Mus musculus Thymidine kinase, cytosolic (Tk1)

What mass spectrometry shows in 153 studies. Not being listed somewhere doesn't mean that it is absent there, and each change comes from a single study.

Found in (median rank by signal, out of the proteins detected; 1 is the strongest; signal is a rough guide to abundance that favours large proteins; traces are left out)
spleen — #1300 of 7900 (4 studies, 1000 to 3400)
B cells — #1500 of 7500 (1 study)
muscle satellite cells — #1100 of 2700 (1 study)
bone marrow — #1600 of 6200 (3 studies, 1400 to 1800)
mammary tumor cells — #1100 of 2700 (1 study)
B16-F10 cells — #1800 of 7400 (1 study)
leukemia stem cells — #1700 of 6100 (2 studies, 1600 to 1700)
γδT17 cells — #1800 of 6100 (1 study)
blood progenitor cells — #2100 of 8300 (1 study)
spinal cord stem cell cultures — #2300 of 7700 (1 study)
cytotoxic T cells — #2200 of 6600 (5 studies, 1600 to 2500)
immortalized macrophages — #2000 of 4900 (1 study)
immortalized bone marrow-derived macrophages — #1900 of 4400 (1 study)
preCFU-E bone marrow progenitors — #1900 of 4400 (1 study)
kidney medullary cells — #1900 of 4200 (1 study)
ML-1 cells — #2500 of 7000 (1 study)
pancreatic cancer organoids — #2200 of 5100 (1 study)
IMG microglial cells — #2900 of 8300 (1 study)
CLU177 cells — #2000 of 4100 (1 study)
lung adenocarcinoma cells — #2400 of 5500 (1 study)
T cells — #2600 of 6800 (2 studies, 2200 to 3100)
NIH-3T3 cells — #2500 of 5800 (4 studies, 2400 to 2700)
embryonic stem cells — #2500 of 5300 (15 studies, middle half 2000 to 2800)
T-cell blasts — #2200 of 4100 (1 study)
embryonic fibroblasts — #2800 of 6500 (15 studies, middle half 2400 to 3700)
head — #2600 of 5800 (1 study)
fetal liver HSPCs — #2000 of 3300 (1 study)
C2C12 cells — #2800 of 6100 (2 studies, 2700 to 2900)
E0771 cells — #2800 of 6000 (1 study)
bone marrow monocytes — #2300 of 4200 (1 study)
CD8+ T cells — #3000 of 6900 (8 studies, middle half 2500 to 4000)
N9 microglia — #2900 of 6300 (1 study)
fibroblasts — #2500 of 4800 (1 study)
somites — #3200 of 7500 (1 study)
CD4+ T cells — #3000 of 6600 (4 studies, 1200 to 3900)
Ba/F3 cells — #2500 of 4300 (2 studies, 2000 to 3100)
small cell lung cancer cells — #3000 of 5700 (1 study)
Hepa 1-6 cells — #3100 of 6100 (2 studies, 1300 to 4900)
AML cells — #3000 of 5600 (1 study)
bone marrow inflammatory monocytes — #3300 of 6700 (1 study)
gastruloids — #3000 of 5500 (1 study)
anterior presomitic mesoderm — #3500 of 7500 (1 study)
thymus — #3600 of 7900 (2 studies, 2800 to 4400)
tenocytes — #3200 of 6200 (1 study)
MutuDC cells — #3300 of 6400 (1 study)
neocortex — #3000 of 5100 (1 study)
Th2 cells — #3500 of 7200 (2 studies, 3000 to 4100)
activated splenocytes — #3000 of 5000 (1 study)
MIN6 cells — #3800 of 8300 (1 study)
pluripotent stem cells — #3500 of 7000 (1 study)
colon epithelial cells — #3400 of 6200 (2 studies, 2000 to 4800)
muscle stem cells — #3600 of 6900 (1 study)
retinal progenitor cells — #3000 of 4700 (1 study)
J774A.1 cells — #3400 of 5900 (1 study)
bone marrow pro/pre-B cells — #2800 of 4200 (1 study)
spermatocytes — #3700 of 7000 (1 study)
lineage-negative bone marrow cells — #2800 of 4000 (1 study)
posterior presomitic mesoderm — #3800 of 7400 (1 study)
femur — #3500 of 6200 (1 study)
primary myoblasts — #3500 of 6000 (1 study)
embryo — #3500 of 5700 (1 study)
forearm bone — #3800 of 6400 (1 study)
CGR8 cells — #3700 of 6000 (1 study)
pelvis — #3700 of 6100 (1 study)
embryo head — #4300 of 7400 (1 study)
NSC-34 cells — #4000 of 6300 (1 study)
bone marrow-derived macrophages — #4000 of 6300 (3 studies, 3100 to 4200)
hematopoietic progenitor cells — #4100 of 6600 (1 study)
BMA3.1A7 cells — #3900 of 5500 (1 study)
MH22a cells — #4300 of 6300 (1 study)
BV-2 cells — #5000 of 8100 (1 study)
intestinal epithelial cells — #4700 of 7300 (1 study)
ovary — #5400 of 7900 (1 study)
hepatoma cells — #5700 of 8600 (1 study)
intestine — #5500 of 8000 (1 study)
testis — #5900 of 8600 (1 study)

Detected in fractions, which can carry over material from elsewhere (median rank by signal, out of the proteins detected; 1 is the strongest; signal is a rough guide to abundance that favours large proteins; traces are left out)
T-cell blasts, exosomes — #260 of 3100 (1 study)
T-cell blasts, T-cell immunological synaptosomes — #370 of 3300 (1 study)
bone marrow, cytoplasm — #2100 of 8000 (1 study)

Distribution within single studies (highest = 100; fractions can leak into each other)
spleen 100, bone marrow 87, stomach 13, large intestine 11
fractions of neural stem cells: cytosol 100, whole 96, nucleus 24

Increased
8-cell embryo vs 4-cell embryo — mouse oocytes and preimplantation embryos — 2.1-fold (n=3)
activated vs naive — primary B cells from mouse lymph nodes — quantified only in Activated control (n=3)
LPS and IL-4 (24 h) vs naive — CD19+ B cells sorted from lymph nodes of adult C57BL/6 mice — quantified only in LPS + IL-4 (n=3)
anti-CD40 (40 h) vs naive — B cells purified from lymph nodes of adult C57BL/6 mice — quantified only in CD40 (n=3)
anti-CD40 + IL-4 (40 h) vs naive — B cells purified from lymph nodes of adult C57BL/6 mice — quantified only in CD40 + IL-4 (n=3)
anti-IgM (40 h) vs naive — B cells purified from lymph nodes of adult C57BL/6 mice — quantified only in IgM (n=3)
anti-IgM + anti-CD40 (40 h) vs naive — B cells purified from lymph nodes of adult C57BL/6 mice — quantified only in IgM + CD40 (n=3); this study has 2 more such comparisons
leukemia with homozygous mutant IL7R vs control pro/pre-B cells — sorted CD45-intermediate B220-intermediate IgM-negative pro- and pre-B cell precursors from bone marrow of mice — 3.1-fold (n=3)
T-cadherin siRNA vs control siRNA — C2C12 mouse myotubes — 1.6-fold (n=4)
late G1 (high phospho-Rb) vs G0/early G1 (low phospho-Rb) — activated OT-1 CD8 T cells expanded in culture from mouse lymph nodes, fixed and sorted by cell cycle phase — 2.1-fold (n=3)
CD3/CD28 stimulation for 48 h vs not stimulated, Foxk1 knockout — CD8+ T cells from wild-type mice — 10-fold (n=4)
DSS colitis day 10 vs healthy — decellularized extracellular matrix of colon from mice — 5.8-fold (n=5)
CRM12 C. rodentium-attached cells (6 dpi) vs uninfected — EpCAM+ colonic epithelial cells sorted from distal colon of C57BL/6 mice — 1.6-fold (n=3)
48 h of epiblast-like cell induction vs untreated — mouse embryonic stem cells (E14TG2a) differentiated towards epiblast-like cells — 2-fold (n=4)
2i + LIF medium vs serum + LIF medium — 46C mouse embryonic stem cells — 1.6-fold (n=2)
wild-type LSD1 rescue vs Lsd1 knockout — mouse CCE embryonic stem cells — 1.3-fold (n=4)
Kdm5b knockout pool vs wild type — immortalized adult-derived mouse microglial (IMG) cells — 1.8-fold (n=3)
ethanol vs untreated, in wild-type cells — mouse kidney medullary (KM) cells — 3-fold (n=3)
ethanol vs untreated, in Bbs4 knockout cells — mouse kidney medullary (KM) cells — 2.2-fold (n=3)
Slc6a6 (TauT) knockout vs wild type — Lin-negative leukemia stem cells sorted from spleens of leukemic mice — 1.9-fold (n=5)
CCl4 vs olive oil control — liver of male C57BL/6 mice — 1.9-fold (n=3)
GCN2iB vs DMSO, in normal arginine medium — mouse MBEC4 brain microvascular endothelial cells — 1.7-fold (n=3)
tirapazamine-resistant subline (kept in 5 µM tirapazamine) vs parental line — mouse MH22a hepatoma cells — 1.8-fold (n=3)
early diplotene vs late pachytene spermatocytes — sorted male germ cells from mouse testis — 6.1-fold (n=3)

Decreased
Myc knockout vs control — splenic follicular B cells from mice, sorted and activated in culture with anti-IgM and IL-4 for 24 h — 2.1-fold (n=3)
TLR9 ligand added vs none, in wild-type B cells stimulated with anti-IgM and anti-CD40 — splenic CD23+ B cells from mice, purified and stimulated in vitro — 2.5-fold (n=4)
TLR9 ligand added vs none, in Rock1 knockout B cells stimulated with anti-IgM and anti-CD40 — splenic CD23+ B cells from mice, purified and stimulated in vitro — 2.2-fold (n=4)
Ybx1 shRNA knockdown vs non-targeting shRNA — mouse Ba/F3 pro-B cells expressing JAK2 V617F — 1.6-fold (n=4)
midostaurin (100 nM, 24 h) vs untreated — subcellular fractions of mouse Ba/F3 cells expressing FLT3-ITD in the juxtamembrane domain — quantified only in JMD F2 untreated (n=3)
5 uM corticosterone (24 h) vs medium control — mouse brain endothelial bEnd.3 cells — 2.8-fold (n=5)
mTOR inhibitor (5 days) vs normal E4.5 — single pre-implantation mouse embryos — 2.4-fold (n=4)
LPS vs untreated — bone marrow-derived macrophages of C57BL/6 mice differentiated in culture with CSF1 — 2.8-fold (n=3)
myeloid PTP1B knockout vs wild type, both infected with Candida albicans for 8 h — bone marrow-derived macrophages from PTP1B-floxed (wild-type) mice infected with Candida albicans — 2-fold (n=4)
24 h starvation vs untreated — cultured Kras-driven mouse cancer cells (PMXS vector control line) — 2.3-fold (n=3)
CD3/CD28 activation for 24 h vs non-stimulated, empty vector — primary CD4+ T cells from mice transduced with an empty vector — 2.1-fold (n=4)
C. rodentium-attached vs non-attached cells, wild-type infection at 6 dpi — EpCAM+ colonic epithelial cells sorted from distal colon of C57BL/6 mice — 1.7-fold (n=3)
ZNG1 mutant vs wild type, both with Beng50 — cultured mouse cells with mutant ZNG1 vs cultured mouse cells with wild-type ZNG1 — quantified only in WT Beng50 (n=4)
anti-CD3 restimulation (4.5 h) vs IL-2 maintained unstimulated, both untreated — mouse cytotoxic T lymphocytes (CD8+ effector T cells) expanded in culture — 1.9-fold (n=4)
200 nM halofuginone (5 h) vs untreated, in eIF2α S/S cells — mouse embryonic fibroblasts with wild-type eIF2α (S/S) — 1.3-fold (n=2)
200 nM halofuginone (5 h) vs untreated, in eIF2α A/A cells — mouse embryonic fibroblasts with non-phosphorylatable eIF2α (S51A, A/A) — 1.6-fold (n=2)
LB100 vs control shRNA without drug, both after 3 h telomere uncapping at 37 °C — TRF2ts Trf2-/-;p53-/- mouse embryonic fibroblasts — 2.1-fold (n=3)
serum/LIF steady state vs 2iL ground state — mouse E14Tg2a embryonic stem cells — 1.8-fold (n=3)
2iL to serum/LIF for 1 day vs 2iL — mouse E14Tg2a embryonic stem cells — 2.1-fold (n=3)
2iL to serum/LIF for 3 days vs 2iL — mouse E14Tg2a embryonic stem cells — 2-fold (n=3)
2iL to serum/LIF for 7 days vs 2iL — mouse E14Tg2a embryonic stem cells — 1.7-fold (n=3); this study has 2 more such comparisons
NOD vs B6 strain background — mouse embryonic stem cell lines cultured in 2i medium without feeders — 1.5-fold (n=9)
Ctu1 knockout vs control, both with 50 nM rapamycin — mouse EPP2 pancreatic cancer cells with doxycycline-induced Cas9 — 2.7-fold (n=5)
Elp3 knockout vs control, both with 50 nM rapamycin — mouse EPP2 pancreatic cancer cells with doxycycline-induced Cas9 — 3.4-fold (n=5)
50 nM rapamycin (40 h) vs DMSO in Ctu1 knockout cells — mouse EPP2 pancreatic cancer cells with doxycycline-induced Cas9 — 2.8-fold (n=5)
50 nM rapamycin (40 h) vs DMSO in Elp3 knockout cells — mouse EPP2 pancreatic cancer cells with doxycycline-induced Cas9 — 2.5-fold (n=5)
48 h vs 0 h — mouse embryonic stem cell-derived gastruloids — 2.1-fold (n=3)
72 h vs 0 h — mouse embryonic stem cell-derived gastruloids — 1.6-fold (n=3)
Borcs7 knockout vs vector control — Hoxb8-derived mouse macrophages — 1.5-fold (n=8)
LPS (24 h) vs untreated, in wild type cells — immortalized adult-derived mouse microglial (IMG) cells — 2-fold (n=3)
LPS (24 h) vs untreated, in Kdm5b knockout cells — immortalized adult-derived mouse microglial (IMG) cells — 1.7-fold (n=3)
LPS (6 h) vs untreated — immortalized mouse macrophages (wild type) — 1.5-fold (n=3)
Mycobacterium tuberculosis infection (MOI 5, 24 h) vs uninfected — J774.2 mouse macrophage cells — 4.6-fold (n=3)
4 weeks vs 1 week of age — kidney of C57BL/6J mice — 2.2-fold (n=10)
NPLC0393 vs no NPLC0393, both with CCl4 — liver of male C57BL/6 mice — 1.6-fold (n=3)
LPS (100 ng/ml, 24 h) vs untrained — macrophages differentiated in culture from mouse Hoxb8 progenitors with M-CSF — quantified only in untrained (n=4)
poly(I:C) (10 µg/ml, 24 h) vs untrained — macrophages differentiated in culture from mouse Hoxb8 progenitors with M-CSF — quantified only in untrained (n=4)
IL-4 vs untreated — cultured primary mouse mast cells — 2.2-fold (n=4)
IgE and IL-4 vs untreated — cultured primary mouse mast cells — 1.8-fold (n=4)
IgE, IL-4 and IL-33 vs untreated — cultured primary mouse mast cells — 1.9-fold (n=4)
low arginine vs normal arginine medium, both with DMSO — mouse MBEC4 brain microvascular endothelial cells — 2.2-fold (n=3)
low arginine vs normal arginine medium, both with GCN2iB — mouse MBEC4 brain microvascular endothelial cells — 4.6-fold (n=3)
osmotic stress (sucrose 450 mosm/L, 24 h) vs control medium, both Bpgm knockdown — mouse embryonic fibroblast (MEF) cells — quantified only in siBPGM control (n=5)
CpG vs mock — MutuDC dendritic cell line from mouse — 6.2-fold (n=3)
bafilomycin A1 vs mock — MutuDC dendritic cell line from mouse — 2.2-fold (n=3)
E15.5 vs E14 — neocortex lysate of CD-1 mice — 4.8-fold (n=3)
cycloheximide vs control — mouse NIH/3T3 fibroblasts — 2.4-fold (n=4)
day 3 vs day 1 after plating, wild-type Erk1 — NIH3T3 mouse fibroblast stable clones expressing human Erk1 — 3.9-fold (n=3)
LPS vs untreated, in ROSA control knockout cells — RAW264.7-Dox-Cas9 mouse macrophage cells with Cas9 induced by doxycycline — 7.1-fold (n=3)
4 weeks vs 1 week of age — spleen of C57BL/6J mice — 2.9-fold (n=10)
8 weeks vs 4 weeks of age — spleen of C57BL/6J mice — 3.1-fold (n=10)
hypoxia vs normoxia, wild type — murine T cells — 1.7-fold (n=4)
IL-1β and IL-23 (psoriatic) vs IL-7 alone (homeostatic) — in vitro-expanded IL-17-producing γδ T cells from mouse lymph nodes — 2.2-fold (n=12)

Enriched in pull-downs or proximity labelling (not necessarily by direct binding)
TUBA4A pull-down vs GFP alone — affinity pull-downs from cultured mouse cells — 3.2-fold (n=8)
FLAG-Eif4a2 PTC pull-down vs empty FLAG vector — anti-FLAG pull-downs from Eif4a2-knockout mouse embryonic stem cells — 3-fold (n=3)

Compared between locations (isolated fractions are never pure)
CD11b-high vs CD11b-low precursors, both from control mice — Mus musculus bone marrow monocytes — 8.3-fold lower (n=4)
nucleus vs whole cell input — mouse neural stem cells — 4-fold lower (n=4)
nucleus vs cytosol — mouse neural stem cells — 4-fold lower (n=4)
preCFU-E vs preMegE, both wild type — Mus musculus — 3-fold higher (n=3)
TIS vs parental cell lysate — Mus musculus T-cell blasts — 28-fold higher (n=3)
exosomes vs parental cell lysate — Mus musculus T-cell blasts — 62-fold higher (n=3)
TIS vs parental cell lysate — Mus musculus T-cell blasts — 46-fold higher (n=3)
exosomes vs parental cell lysate — Mus musculus T-cell blasts — 15-fold higher (n=3)

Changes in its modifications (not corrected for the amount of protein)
S13 phosphorylation (P04184): TNF vs untreated, both insulin-stimulated — mouse 3T3-L1 adipocytes differentiated in culture — 3.8-fold higher (n=4)
S13 phosphorylation (P04184): Ybx1 shRNA knockdown vs non-targeting shRNA — mouse Ba/F3 pro-B cells expressing JAK2 V617F — 1.7-fold lower (n=4)
S13 phosphorylation (P04184): full-length Fgfr2 overexpression vs GFP — mouse NMuMG mammary epithelial cells stably expressing the indicated construct — 2.1-fold lower (n=4)
S13 phosphorylation (P04184): Fgfr2 lacking exon 18 overexpression vs GFP — mouse NMuMG mammary epithelial cells stably expressing the indicated construct — 3.2-fold lower (n=4)
S13 phosphorylation (P04184): Fgfr2 lacking exon 18 vs full-length Fgfr2 — mouse NMuMG mammary epithelial cells stably expressing the indicated construct — 1.5-fold lower (n=4)
Y3 phosphotyrosine (P04184): Fgfr2 lacking exon 18 vs full-length Fgfr2 — mouse NMuMG mammary epithelial cells stably expressing the indicated construct — 2.4-fold lower (n=3)